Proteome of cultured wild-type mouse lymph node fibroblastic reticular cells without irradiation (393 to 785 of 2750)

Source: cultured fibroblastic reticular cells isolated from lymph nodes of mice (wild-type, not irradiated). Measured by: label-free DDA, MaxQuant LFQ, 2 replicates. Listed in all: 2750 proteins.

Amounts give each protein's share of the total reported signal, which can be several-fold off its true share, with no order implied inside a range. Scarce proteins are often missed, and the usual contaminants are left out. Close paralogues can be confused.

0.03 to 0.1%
Acot2/Acot1; Actr2; Ahcy; Ap2m1; Arf4; Arhgap1; Arpc1b; Asph; Atp5pb; Atp5pd; Atp6v0a1.
Bcat2; Capza2; Capzb; Cdc42; Coro1b; Coro1c; Csrp1; Ctnnb1; Cyb5r1; Cyp20a1; Cyp51a1.
Ddb1; Ddr2; Ddx1; Dhx9; Dlst; Dnajb11; Ehd1; Eif3e; Eif5a/Eif5a2; Epb41l3; Erp29.
Fabp4; Fbl; Fbln7; Flnc; Glb1; Gnas; Gnb2; Got1; Gpc4; Gpd2; Gsto1.
H1-0; H2az2/H2az1; Hexa; Hexb; Hnrnpab; Hnrnpc; Hnrnpd; Hnrnpf; Hsd17b10; Hyou1; Iars2.
Igfbp7; Ilf2; Khsrp; Lap3; Lasp1; Lman2; Lmf2; Lpl; Lpp; Mars1; Mgst1.
Myh10; Myh14; Naalad2; Ncstn; Ndufa9; Niban2; Nono; Npc2; P3h3; Pdhb; Pfkl.
Plin1; Plod2; Plpp3; Plxnb2; Ppp2r1a; Prdx2; Prdx5; Prep; Prmt1; Psma7/Psma8; Psmc2.
Psmc4; Psmc5; Psmd11; Psmd3; Psmd7; Rab1a; Rab2a/Rab2b; Rnh1; Rpl17; Rpl18; Rpl23.
Rpl26; Rpl28; Rps14; Rps15a; Rps19; Rps20; Rps25; Rps5; Samm50; Sars1; Sec23a.
Septin11; Septin9; Serbp1; Sh3gl1; Slc25a11; Sod2; Sptbn1; Sqstm1; St13; Stip1; Stom.
Sts; Surf4; Tm9sf3; Tmed9; Tpm1; Tpp1; Trim28; Tuba1a/Tuba3a; Ugt1a7; Usp5; Vapa.
Ywhab.

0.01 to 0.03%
Aacs; Abcd3; Abhd12; Acadm; Acads; Acadsb; Acot7; Adipoq; Adk; Adpgk; Aebp1; Ahcyl1.
Aimp2; Ak1; Ak2; Ak3; Akr1a1; Aldh6a1; Aldh7a1; Anxa7; Ap1b1; Ap2a1; Arl1; Arpc4.
Bcap31; C1qtnf5; Capg; Capns1; Cars1; Cavin2; Cd81; Chchd3; Ckb; Cnn2; Col12a1; Col6a2.
Colec12; Cox4i1; Cpt1a; Cpt2; Crtap; Csnk2a1; Ctnna1; Ctps1; Ctsz; Cyb5b; Cyc1; Cyp1b1.
Dbn1; Dctn2; Ddx17; Ddx21; Ddx39b; Ddx3x/D1Pas1; Dhx15; Dnajc10; Dnajc3; Dpep1; Dpysl3; Dync1li1.
Echs1; Eci1; Eftud2; Eif2s2; Eif3a; Eif3c; Eif3d; Eif3f; Eif3h; Eif3i; Eif4a3; Emc1.
Epb41l2; Etf1; F3; Faf2; Farp1; Farsb; Fdps; Fech; Fermt2; Fkbp4; Fkbp7; Flot1.
Flot2; Fus; G3bp1; Gfpt1; Glo1; Glrx3; Gls; Gna11; Gnaq; Gnb1; Gstm2; H1-4.
H1-5; Hadh; Hm13; Hnrnph1; Hnrnpul2; Hp1bp3; Hsd11b1; Hsd17b11; Hsph1; Iars1; Ide; Idh3g.
Ilf3; Ilk; Ipo7; Itga5; Itgav; Kars1; Khdrbs1; Lars1; Letm1; Lipa; Lmod1; Lnpep.
Lss; Lta4h; Macroh2a1; Maob; Mapk1; Mcu; Mdh1; Mgst3; Mmp2; Mmut; Mtarc2; Mtco1.
Mthfd1; Mybbp1a; Myl12b; Myo1d; Nap1l1; Ncln; Ndufa10; Ndufs2; Ndufs3; Ndufv1; Nid1; Nop58.
Npepps; Npr3; P3h1; Paics; Pcna; Pdlim1; Pdlim5; Pebp1; Pgm1; Pgrmc1; Picalm; Plbd2.
Pld3; Plpp1; Pltp; Pnp; Pofut1; Pofut2; Ppic; Prkar2b; Prpf19; Prpf8; Psap; Psma1.
Psma2; Psma3; Psma4; Psma5; Psma6; Psmb2; Psmb5; Psmc3; Psmc6; Psmd12; Psmd6; Pygb.
Qars1; Rab10; Rab18; Rab1b; Rab5c; Rac1/Rac3; Rangap1; Reep5; Ripk3; Rpl19; Rpl22; Rpl23a.
Rpl24; Rpl27a; Rpl30; Rplp1; Rps10; Rps17; Rps23; Rps24; Rps26; Rsu1; Rtcb; Rtn3.
Ruvbl1; Ruvbl2; S100a10; S100a4; Scfd1; Scpep1; Sdhb; Sec22b; Sec61a1; Sec63; Serpinb1a; Serpinf1.
Set; Sf3b3; Sfxn1; Slc1a5; Slc38a2; Snrnp200; Snx9; Sod1; Sqor; Srsf1; Ssb; Ssr1.
Ssr4; Suclg2; Sun2; Taldo1; Tecr; Tm7sf3; Tm9sf2; Tmem59; Tmpo; Tmx3; Tomm40; Top2b.
Tor1aip1; Tpm3; Tpp2; Tspo; Ttll12; Tubb6; Twf1; U2af2; Ube2n; Ugt1a6; Uso1; Vasn.
Vps26a; Vwa5a; Wars1; Xpo1; Yars1; Ybx1; Ywhah; Zmpste24.